== PC 39:3 ==

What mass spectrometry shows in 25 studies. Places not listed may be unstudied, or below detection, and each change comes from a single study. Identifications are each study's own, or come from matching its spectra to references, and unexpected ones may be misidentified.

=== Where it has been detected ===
* blood plasma (Homo sapiens) [6 studies]
* liver (Mus musculus) [3 studies]
* kidney (Mus musculus) [2 studies]
* sciatic nerve (Mus musculus) [2 studies]
* blood plasma (Rattus norvegicus) [2 studies]
* skeletal muscle (Danio rerio) [1 study]
* Huh7 cells (Homo sapiens) [1 study]
* blood serum (Homo sapiens) [1 study]
* skeletal muscle (Homo sapiens) [1 study]
* muscle (Homo sapiens) [1 study]
* prostate (Homo sapiens) [1 study]
* 22Rv1 cells (Homo sapiens) [1 study]
* MIA PaCa-2 cells (Homo sapiens) [1 study]
* adrenal gland (Mus musculus) [1 study]
* small intestine (Mus musculus) [1 study]
* dorsal root ganglion (Mus musculus) [1 study]
* epididymal adipose tissue (Mus musculus) [1 study]
* cerebral cortex (Mus musculus) [1 study]
* skeletal muscle (Mus musculus) [1 study]
* heart (Mus musculus) [1 study]
* mPDAC1 cells (Mus musculus) [1 study]
* pancreatic cancer cells (Mus musculus) [1 study]
* supraspinatus muscle (Rattus norvegicus) [1 study]
* blood serum (Rattus norvegicus) [1 study]
* kidney (Rattus norvegicus) [1 study]
* liver (Rattus norvegicus) [1 study]

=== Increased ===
* lauric acid-rich diet vs normal chow, both with vehicle, in plasma of female mice with experimental autoimmune encephalomyelitis: 1.8× (n=9)
* aged (112 weeks) vs young (8 weeks), in cerebral cortex of male C57BL/6J mice: 1.6× (n=5)
* CHCHD10 S55L mutant vs wild type, both on control diet, in heart of 75-day-old mice: 3× (n=8)
* alpha-eleostearic acid (50 uM, 24 h) vs vehicle, in TIFM, in mouse pancreatic ductal adenocarcinoma mPDAC1 cells cultured in tumor interstitial fluid medium (TIFM): 3.5× (n=3)

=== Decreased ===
* high fat diet vs control diet, in CHCHD10 S55L heterozygous mice, in heart of 75-day-old mice: 2.5× (n=8)
* Fads2 knockout vs wild type, in kidney of 8-10 week old male C57BL/6J mice: 6.7× (n=3)
* Fads2 knockout vs wild type, in liver of 8-10 week old male C57BL/6J mice: 8× (n=3)
* lipid-depleted vs lipid-replete serum, in RPMI, in KrasG12D; Trp53-null mouse pancreatic ductal adenocarcinoma cells (mPDAC1) cultured in RPMI-1640: 2.4× (n=3)
* lipid-depleted vs lipid-replete serum, in TIFM, in KrasG12D; Trp53-null mouse pancreatic ductal adenocarcinoma cells (mPDAC1) cultured in TIFM: 29× (n=3)
* Fads2 knockout vs wild type, in small intestine of 8-10 week old male C57BL/6J mice: 5.4× (n=3)